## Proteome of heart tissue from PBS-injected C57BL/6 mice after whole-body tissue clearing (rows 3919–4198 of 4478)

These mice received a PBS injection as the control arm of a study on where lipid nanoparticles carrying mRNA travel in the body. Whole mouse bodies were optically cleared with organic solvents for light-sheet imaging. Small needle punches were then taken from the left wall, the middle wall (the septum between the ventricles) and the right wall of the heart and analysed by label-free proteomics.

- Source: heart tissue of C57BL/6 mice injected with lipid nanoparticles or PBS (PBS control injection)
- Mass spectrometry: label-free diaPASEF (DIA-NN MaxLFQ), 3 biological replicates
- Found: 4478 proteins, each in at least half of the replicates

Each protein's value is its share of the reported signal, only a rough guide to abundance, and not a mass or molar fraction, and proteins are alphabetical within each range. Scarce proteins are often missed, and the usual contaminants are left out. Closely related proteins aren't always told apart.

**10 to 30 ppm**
RIKEN cDNA 2410002F23 gene (2410002F23Rik) [Q3TE80]; Bile salt export pump (Abcb11) [Q9QY30]; Multidrug resistance-associated protein 1 (Abcc1) [O35379]; ABI family member 3 binding protein (Abi3bp) [A0A338P6S8]; N-acyl-aromatic-L-amino acid amidohydrolase (carboxylate-forming) (Acy3) [Q91XE4]; AarF domain-containing protein kinase 1 (Adck1) [Q9D0L4]; Dol-P-Man:Man(5)GlcNAc(2)-PP-Dol alpha-1,3-mannosyltransferase (Alg3) [Q8K2A8]; AP-1 complex subunit gamma-like 2 (Ap1g2) [O88512]; Rho GTPase-activating protein 27 (Arhgap27) [A2AB59]; Rho guanine nucleotide exchange factor 10-like protein (Arhgef10l) [A2AWP8]; Rho guanine nucleotide exchange factor (GEF) 11 (Arhgef11) [Q68FM7]; Rho guanine nucleotide exchange factor 15 (Arhgef15) [Q5FWH6].
ADP-ribosylation factor-like protein 15 (Arl15) [Q8BGR6]; Activating signal cointegrator 1 complex subunit 3 (Ascc3) [E9PZJ8]; Ubiquitin-like protein ATG12 (Atg12) [Q9CQY1]; Plasma membrane calcium-transporting ATPase 1 (Atp2b1) [G5E829]; Beta-1,4 N-acetylgalactosaminyltransferase 1 (B4galnt1) [Q09200]; Lys-63-specific deubiquitinase BRCC36 (Brcc3) [P46737]; Bromodomain-containing protein 3 (Brd3/Brd4) [Q8K2F0]; Complement C5 (C5) [P06684]; Voltage-dependent L-type calcium channel subunit beta-1 (Cacnb1) [Q8R3Z5]; Translation initiation factor eIF2 assembly protein (Cdc123) [Q8CII2]; Cadherin-13 (Cdh13) [Q9WTR5]; Properdin (Cfp) [P11680].
Chitinase domain-containing protein 1 (Chid1) [Q922Q9]; Chitinase-like protein 3 (Chil3) [O35744]; CCR4-NOT transcription complex subunit 9 (Cnot9) [Q9JKY0]; Cytoplasmic polyadenylation element-binding protein 3 (Cpeb3) [Q7TN99]; Cleavage and polyadenylation specificity factor subunit 7 (Cpsf7) [Q8BTV2]; Death domain-containing protein CRADD (Cradd) [O88843]; Crooked neck-like protein 1 (Crnkl1) [P63154]; Peroxisomal carnitine O-octanoyltransferase (Crot) [Q9DC50]; D-ribitol-5-phosphate cytidylyltransferase (Crppa) [Q5RJG7]; Lambda-crystallin homolog (Cryl1) [Q99KP3]; RNA polymerase II subunit A C-terminal domain phosphatase (Ctdp1) [Q7TSG2]; Cathepsin B (Ctsb) [P10605].
CUB and zona pellucida-like domain-containing protein 1 (Cuzd1) [P70412]; Cytochrome b-245 chaperone 1 (Cybc1) [Q3TYS2]; 24-hydroxycholesterol 7-alpha-hydroxylase (Cyp39a1) [Q9JKJ9]; Cytohesin-4 (Cyth4) [Q80YW0]; Divergent protein kinase domain 2A (Dipk2a) [Q3USZ8]; Distal membrane-arm assembly complex protein 2 (Dmac2) [Q9D7K5]; DNA (cytosine-5)-methyltransferase 1 (Dnmt1) [P13864]; Selenocysteine-specific elongation factor (Eefsec) [Q9JHW4]; Bis(5'-adenosyl)-triphosphatase enpp4 (Enpp4) [Q8BTJ4]; Ectonucleoside triphosphate diphosphohydrolase 1 (Entpd1) [P55772]; Fatty-acid amide hydrolase 1 (Faah) [O08914]; Protein FAM76B (Fam76b) [Q80XP8].
FERM, ARHGEF and pleckstrin domain-containing protein 2 (Farp2) [Q91VS8]; Transcriptional repressor p66-beta (Gatad2b) [Q8VHR5]; GRIP and coiled-coil domain-containing protein 2 (Gcc2) [Q8CHG3]; GDNF family receptor alpha-2 (Gfra2) [O08842]; GTPase IMAP family member 8 (Gimap8) [Q75N62]; Golgi phosphoprotein 3 (Golph3) [Q9CRA5]; G patch domain-containing protein 11 (Gpatch11) [Q3UFS4]; Glutathione S-transferase theta-2 (Gstt2) [Q61133]; PTB domain-containing engulfment adapter protein 1 (Gulp1) [Q8K2A1]; Adenosine 5'-monophosphoramidase HINT3 (Hint3) [Q9CPS6]; Protein HIRA (Hira) [Q61666]; Hemicentin-1 (Hmcn1) [D3YXG0].
17-beta-hydroxysteroid dehydrogenase type 6 (Hsd17b6) [Q9R092]; Interferon-related developmental regulator 2 (Ifrd2) [Q9D8U0]; Interleukin enhancer-binding factor 3 (Ilf3) [Q9Z1X4]; Phosphatidylinositide phosphatase SAC2 (Inpp5f) [Q8CDA1]; Integrator complex subunit 14 (Ints14) [Q8R3P6]; Integrator complex subunit 4 (Ints4) [Q8CIM8]; Neutrophil gelatinase-associated lipocalin (Lcn2) [P11672]; Leucine-rich repeat-containing protein 14B (Lrrc14b) [Q3UJB3]; Volume-regulated anion channel subunit LRRC8A (Lrrc8a) [Q80WG5]; Volume-regulated anion channel subunit LRRC8C (Lrrc8c) [Q8R502]; Leucine zipper transcription factor-like protein 1 (Lztfl1) [Q9JHQ5]; Lysosomal alpha-mannosidase (Man2b1) [O09159].
Guanine nucleotide exchange factor DBS (Mcf2l) [Q64096]; Mediator of RNA polymerase II transcription subunit 14 (Med14) [A2ABV5]; Ribosome assembly protein METTL17, mitochondrial (Mettl17) [Q3U2U7]; Alpha-1,3-mannosyl-glycoprotein 2-beta-N-acetylglucosaminyltransferase (Mgat1) [P27808]; Matrix metalloproteinase-9 (Mmp9) [P41245]; Protein misato homolog 1 (Msto1) [Q2YDW2]; Peptide chain release factor 1, mitochondrial (Mtrf1) [Q8K126]; Myeloid-derived growth factor (Mydgf) [Q9CPT4]; Merlin (Nf2) [P46662]; NudC domain-containing protein 3 (Nudcd3) [Q8R1N4]; U8 snoRNA-decapping enzyme (Nudt16) [Q6P3D0]; ADP-ribose pyrophosphatase, mitochondrial (Nudt9) [Q8BVU5].
Nuclear pore membrane glycoprotein 210 (Nup210) [Q9QY81]; Nucleoporin Nup43 (Nup43) [P59235]; Odorant-binding protein 1b (Obp1b) [A2AEP0]; PAX3- and PAX7-binding protein 1 (Paxbp1) [P58501]; Myomegalin (Pde4dip) [Q80YT7]; PDZ domain-containing protein 8 (Pdzd8) [B9EJ80]; 6-phosphofructo-2-kinase/fructose-2,6-bisphosphatase 4 (Pfkfb4) [Q6DTY7]; PHD finger protein 11 (Phf11) [A6H5X4]; 1-phosphatidylinositol 4,5-bisphosphate phosphodiesterase beta-1 (Plcb1) [Q9Z1B3]; Plastin-1 (Pls1) [Q3V0K9]; Serine/threonine-protein phosphatase 4 regulatory subunit 1 (Ppp4r1) [Q8K2V1]; Polyglutamine-binding protein 1 (Pqbp1) [Q91VJ5].
Vitamin K-dependent protein C (Proc) [P33587]; Pre-mRNA-splicing factor 38A (Prpf38a) [Q4FK66]; Protein PRRC1 (Prrc1) [Q3UPH1]; Proteasome subunit beta type-9 (Psmb9) [P28076]; PX domain-containing protein kinase-like protein (Pxk) [Q8BX57]; Transcriptional regulator QRICH1 (Qrich1) [Q3UA37]; Sulfhydryl oxidase 1 (Qsox1) [Q8BND5]; Sulfhydryl oxidase 2 (Qsox2) [Q3TMX7]; Ras-related protein Rab-1B (Rab1b) [Q9D1G1]; RNA-binding protein 10 (Rbm10) [Q99KG3]; Retinol dehydrogenase 16 (Rdh16) [O54909]; Reticulophagy regulator 3 (Retreg3) [Q9CQV4].
Regulator of microtubule dynamics protein 2 (Rmdn2) [Q8BSE0]; Large ribosomal subunit protein eL29 (Rpl29) [P47915]; Serine/threonine-protein kinase SBK1 (Sbk1) [Q8QZX0]; Secretory carrier-associated membrane protein 3 (Scamp3) [O35609]; Protein transport protein Sec16A (Sec16a) [E9QAT4]; Protein adenylyltransferase SelO, mitochondrial (Selenoo) [Q9DBC0]; Splicing factor 3B subunit 4 (Sf3b4) [Q8QZY9]; Large neutral amino acids transporter small subunit 3 (Slc43a1) [Q8BSM7]; SWI/SNF-related matrix-associated actin-dependent regulator of chromatin subfamily D member 1 (Smarcd1) [Q61466]; Spastin (Spast) [Q9QYY8]; Serine palmitoyltransferase 1 (Sptlc1) [O35704]; Sequestosome-1 (Sqstm1) [Q64337].
Serine/arginine-rich splicing factor 5 (Srsf5) [O35326]; RNA polymerase II subunit A C-terminal domain phosphatase SSU72 (Ssu72) [Q9CY97]; Signal transducer and activator of transcription 2 (Stat2) [Q9WVL2]; Angiopoietin-1 receptor (Tek) [Q02858]; Transcription factor EC (Tfec) [Q9WTW4]; Tyrosine-protein kinase receptor Tie-1 (Tie1) [Q06806]; TLE family member 5 (Tle5) [P63002]; TATA element modulatory factor (Tmf1) [B9EKI3]; Traf2 and NCK-interacting protein kinase (Tnik) [P83510]; Tuberin (Tsc2) [Q61037]; SUMO-activating enzyme subunit 2 (Uba2) [Q9Z1F9]; Ubiquitin-like modifier-activating enzyme 7 (Uba7) [Q9DBK7].
Ubiquilin-4 (Ubqln4) [Q99NB8]; Vacuolar protein sorting-associated protein 18 homolog (Vps18) [Q8R307]; Serine/threonine-protein kinase VRK1 (Vrk1) [Q80X41]; WD repeat-containing protein 91 (Wdr91) [Q7TMQ7]; Exportin-T (Xpot) [Q9CRT8]; X-ray repair cross-complementing protein 6 (Xrcc6) [P23475]; Zinc finger CCCH domain-containing protein 18 (Zc3h18) [Q0P678]; Zinc finger RNA-binding protein (Zfr) [O88532]; Zinc finger protein 638 (Znf638) [Q61464]; NFX1-type zinc finger-containing protein 1 (Znfx1) [Q8R151]; Zyxin (Zyx) [Q62523].

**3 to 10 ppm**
Acetoacetyl-CoA synthetase (Aacs) [Q9D2R0]; Activity-dependent neuroprotector homeobox protein (Adnp) [Q9Z103]; Adipocyte enhancer-binding protein 1 (Aebp1) [Q640N1]; Arf-GAP domain and FG repeat-containing protein 1 (Agfg1) [Q8K2K6]; Transcription factor Gibbin (Ahdc1) [Q6PAL7]; A-kinase anchor protein 12 (Akap12) [Q9WTQ5]; Protein angel homolog 2 (Angel2) [Q8K1C0]; ADP-ribosylation factor-like protein 8A (Arl8a/Arl8b) [Q8VEH3]; Armadillo repeat-containing protein 6 (Armc6) [Q8BNU0]; Attractin (Atrn) [Q9WU60]; Bromodomain-containing protein 1 (Brd1) [G5E8P1].
Complement C1q and tumor necrosis factor-related protein 9 (C1qtnf9) [Q4ZJN1]; F-actin-uncapping protein LRRC16A (Carmil1) [Q6EDY6]; Coiled-coil domain-containing protein 80 (Ccdc80) [Q8R2G6]; CD151 antigen (Cd151) [O35566]; CD82 antigen (Cd82) [P40237]; Cyclin-dependent kinase 16 (Cdk16) [Q04735]; CDKN2A-interacting protein (Cdkn2aip) [Q8BI72]; Carbohydrate sulfotransferase 14 (Chst14) [Q80V53]; Cytochrome c oxidase subunit 6C (Cox6c) [Q9CPQ1]; Cytochrome c oxidase subunit 7B, mitochondrial (Cox7b) [P56393]; Cytokine receptor-like factor 3 (Crlf3) [Q9Z2L7].
Ketimine reductase mu-crystallin (Crym) [O54983]; 7-alpha-hydroxycholest-4-en-3-one 12-alpha-hydroxylase (Cyp8b1) [O88962]; DDB1- and CUL4-associated factor 1 (Dcaf1) [Q80TR8]; Dynactin subunit 6 (Dctn6) [Q9WUB4]; dCTP pyrophosphatase 1 (Dctpp1) [Q9QY93]; Polyprenol dehydrogenase (Dhrsx) [Q8VBZ0]; Dedicator of cytokinesis protein 2 (Dock2) [Q8C3J5]; Mammalian ependymin-related protein 1 (Epdr1) [Q99M71]; ERO1-like protein alpha (Ero1a) [Q8R180]; Exosome complex component RRP46 (Exosc5) [Q9CRA8]; Protein FAM98A (Fam98a) [Q3TJZ6].
Polyphosphoinositide phosphatase (Fig4) [Q91WF7]; FERM domain-containing protein 8 (Frmd8) [Q3UFK8]; Formimidoyltransferase-cyclodeaminase (Ftcd) [Q91XD4]; H1 histone family, member X (H1f10) [Q80ZM5]; Beta-hexosaminidase subunit beta (Hexb) [P20060]; Protein HEXIM1 (Hexim1) [Q8R409]; Porphobilinogen deaminase (Hmbs) [P22907]; Histone PARylation factor 1 (Hpf1) [Q8CFE2]; Heat shock 70 kDa protein 14 (Hspa14) [Q99M31]; Huntingtin (Htt) [P42859]; Insulin-like growth factor-binding protein complex acid labile subunit (Igfals) [P70389].
Ig gamma-1 chain C region, membrane-bound form (Ighg1) [P01869]; Integrator complex subunit 1 (Ints1) [Q6P4S8]; Isochorismatase domain-containing protein 2A (Isoc2a) [P85094]; Inositol 1,4,5-trisphosphate-gated calcium channel ITPR2 (Itpr2) [Q9Z329]; Inositol 1,4,5-trisphosphate-gated calcium channel ITPR3 (Itpr3) [P70227]; G protein-activated inward rectifier potassium channel 4 (Kcnj5) [P48545]; Lysine-specific demethylase 3B (Kdm3b) [Q6ZPY7]; Importin subunit alpha-1 (Kpna2) [P52293]; Galectin-3-binding protein (Lgals3bp) [Q07797]; Leucine-rich repeat-containing protein 1 (Lrrc1) [Q80VQ1]; MAP/microtubule affinity-regulating kinase 3 (Mark3) [Q03141].
Mediator of RNA polymerase II transcription subunit 12 (Med12) [A2AGH6]; MAGUK p55 subfamily member 7 (Mpp7) [Q8BVD5]; Small ribosomal subunit protein mS34 (Mrps34) [Q9JIK9]; DNA mismatch repair protein Msh2 (Msh2) [P43247]; Unconventional myosin-Ia (Myo1a) [O88329]; NEDD4-binding protein 3 (N4bp3) [Q8C7U1]; Neutrophil cytosol factor 1 (Ncf1) [Q09014]; Protein NDRG4 (Ndrg4) [Q8BTG7]; NADH dehydrogenase [ubiquinone] 1 beta subcomplex subunit 3 (Ndufb3) [Q9CQZ6]; NF-kappa-B inhibitor-interacting Ras-like protein 2 (Nkiras2) [Q9CR56]; 5'-nucleotidase (Nt5e) [Q61503].
Nuclear pore complex protein Nup153 (Nup153) [E9Q3G8]; Protein OS-9 (Os9) [Q8K2C7]; Oxysterol-binding protein-related protein 11 (Osbpl11) [Q8CI95]; Oxysterol-binding protein-related protein 2 (Osbpl2) [Q8BX94]; Prolyl 3-hydroxylase 1 (P3h1) [Q3V1T4]; Polyadenylate-binding protein 2 (Pabpn1) [Q8CCS6]; RNA polymerase II-associated factor 1 homolog (Paf1) [Q8K2T8]; Pantothenate kinase 1 (Pank1) [Q8K4K6]; Parkinson disease protein 7 homolog (Park7) [Q99LX0]; Protein mono-ADP-ribosyltransferase PARP4 (Parp4) [E9PYK3]; PEST proteolytic signal-containing nuclear protein (Pcnp) [Q6P8I4].
Protein PET117 homolog, mitochondrial (Pet117) [P0DJF2]; Peroxisomal membrane protein 11B (Pex11b) [Q9Z210]; Phosphatidylinositol 5-phosphate 4-kinase type-2 alpha (Pip4k2a) [O70172]; 1-phosphatidylinositol 4,5-bisphosphate phosphodiesterase delta-3 (Plcd3) [Q8K2J0]; Pleiotropic regulator 1 (Plrg1) [Q922V4]; Plexin-B1 (Plxnb1) [Q8CJH3]; DNA-directed RNA polymerase, mitochondrial (Polrmt) [Q8BKF1]; Protein kinase C alpha type (Prkca) [P20444]; Major prion protein (Prnp) [P04925]; Protein PRRC2C (Prrc2c) [Q3TLH4]; Phosphatidylinositol 3,4,5-trisphosphate 3-phosphatase and dual-specificity protein phosphatase PTEN (Pten) [O08586].
Pumilio homolog 3 (Pum3) [Q8BKS9]; Ras-related protein Rab-8B (Rab8b) [P61028]; Ras-related protein Rab-9A (Rab9a) [Q9R0M6]; Ribonucleoprotein PTB-binding 1 (Raver1) [Q9CW46]; RB1-inducible coiled-coil protein 1 (Rb1cc1) [Q9ESK9]; Retinol dehydrogenase 11 (Rdh11) [Q9QYF1]; RalBP1-associated Eps domain-containing protein 1 (Reps1) [O54916]; Regulator of G-protein signaling 3 (Rgs3) [Q9DC04]; Inactive rhomboid protein 2 (Rhbdf2) [Q80WQ6]; E3 ubiquitin-protein ligase RING2 (Rnf2) [Q9CQJ4]; Roundabout homolog 4 (Robo4) [Q8C310].
Protein XRP2 (Rp2) [Q9EPK2]; U3 small nucleolar RNA-interacting protein 2 (Rrp9) [Q91WM3]; Sterile alpha motif domain-containing protein 9-like (Samd9l) [Q69Z37]; Myotubularin-related protein 13 (Sbf2) [E9PXF8]; Serine dehydratase-like (Sdsl) [Q8R238]; Signal peptidase complex catalytic subunit SEC11C (Sec11c) [Q9D8V7]; Septin-10 (Septin10) [Q8C650]; Glia-derived nexin (Serpine2) [Q07235]; Pulmonary surfactant-associated protein B (Sftpb) [P50405]; SH2 domain-containing protein 3C (Sh2d3c) [Q9QZS8]; SH2 domain-containing adapter protein B (Shb) [Q6PD21].
Signal-induced proliferation-associated 1-like protein 2 (Sipa1l2) [Q80TE4]; SWI/SNF-related matrix-associated actin-dependent regulator of chromatin subfamily B member 1 (Smarcb1) [Q9Z0H3]; Nonsense-mediated mRNA decay factor SMG5 (Smg5) [Q6ZPY2]; Gamma-synuclein (Sncg) [Q9Z0F7]; Small nuclear ribonucleoprotein Sm D2 (Snrpd2) [P62317]; Extracellular superoxide dismutase [Cu-Zn] (Sod3) [O09164]; Maspardin (Spg21) [Q9CQC8]; Cohesin subunit SA-1 (Stag1) [Q9D3E6]; Signal transducing adapter molecule 1 (Stam) [P70297]; Signal transducing adapter molecule 2 (Stam2/Stam) [O88811]; Serine/threonine-protein kinase 11-interacting protein (Stk11ip) [Q3TAA7].
Striatin-4 (Strn4) [P58404]; Sulfotransferase 1A1 (Sult1a1) [P52840]; Transcription initiation factor TFIID subunit 7 (Taf7) [Q9R1C0]; Dimethyladenosine transferase 1, mitochondrial (Tfb1m) [Q8JZM0]; Acyl-coenzyme A thioesterase THEM4 (Them4) [Q3UUI3]; Transmembrane emp24 domain-containing protein 3 (Tmed3) [Q78IS1]; Tensin-3 (Tns3) [Q5SSZ5]; TOM1-like protein 1 (Tom1l1) [Q923U0]; DNA topoisomerase 2-alpha (Top2a) [Q01320]; Tetratricopeptide repeat protein 39B (Ttc39b) [Q8BYY4]; Tubulin beta-4A chain (Tubb4a) [Q9D6F9].
Uridine-cytidine kinase-like 1 (Uckl1) [Q91YL3]; Uridine 5'-monophosphate synthase (Umps) [P13439]; Very low-density lipoprotein receptor (Vldlr) [P98156]; Vacuolar protein sorting-associated protein 28 homolog (Vps28) [Q9D1C8]; ATPase WRNIP1 (Wrnip1) [Q91XU0].